## Zymomonas mobilis adhA (Alcohol dehydrogenase 1) [P20368]

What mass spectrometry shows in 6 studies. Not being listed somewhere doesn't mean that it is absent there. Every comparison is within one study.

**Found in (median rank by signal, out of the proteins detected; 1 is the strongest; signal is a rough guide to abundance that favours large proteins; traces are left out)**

cultured cells  no. 230 of 1500 (6 studies, 81 to 430)

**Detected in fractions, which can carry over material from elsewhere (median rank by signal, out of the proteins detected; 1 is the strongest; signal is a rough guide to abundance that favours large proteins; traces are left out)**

cultured cells, culture medium  no. 71 of 1200 (1 study)

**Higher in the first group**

cellobiose-adapted growth vs glucose growth, in cell pellets of Zymomonas mobilis ZM4 expressing Caulobacter crescentus glycosyl hydrolase GH3: 5.9x (n=3)
sucrose-adapted growth vs glucose growth, in cell pellets of Zymomonas mobilis ZM4 expressing Caulobacter crescentus glycosyl hydrolase GH3: 2.5x (n=3)
cellobiose-adapted growth vs glucose growth, in extracellular fraction (culture supernatant) of Zymomonas mobilis ZM4 expressing Caulobacter crescentus glycosyl hydrolase GH3: 4.6x (n=3)
sucrose-adapted growth vs glucose growth, in extracellular fraction (culture supernatant) of Zymomonas mobilis ZM4 expressing Caulobacter crescentus glycosyl hydrolase GH3: 2.7x (n=3)
minimal vs rich medium, anaerobic, growth phase, in Zymomonas mobilis ZM4 cells grown in minimal medium with glucose vs Zymomonas mobilis ZM4 cells grown in rich medium with glucose: 1.7x (n=3)
6 h vs first sample during ammonium-limited shift to N2 fixation, in anaerobic minimal-medium cultures of Zymomonas mobilis ZM4 grown on glucose: 13x (n=3)
25% hydrolysate vs minimal medium, in Zymomonas mobilis ZM4 cultures grown anaerobically: 2.1x (n=3)
50% hydrolysate vs minimal medium, in Zymomonas mobilis ZM4 cultures grown anaerobically: 2.9x (n=3)
100% hydrolysate vs minimal medium, in Zymomonas mobilis ZM4 cultures grown anaerobically: 6.3x (n=3)
0.8 M ethanol vs untreated minimal medium, in Zymomonas mobilis ZM4 cultures grown anaerobically: 1.6x (n=3)
0.15 M isobutanol vs untreated minimal medium, in Zymomonas mobilis ZM4 cultures grown anaerobically: 1.9x (n=4)

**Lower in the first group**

oxygen exposure for 120 min vs anaerobic time zero, in Zymomonas mobilis ZM4 cultures in minimal glucose medium: 1.6x (n=3)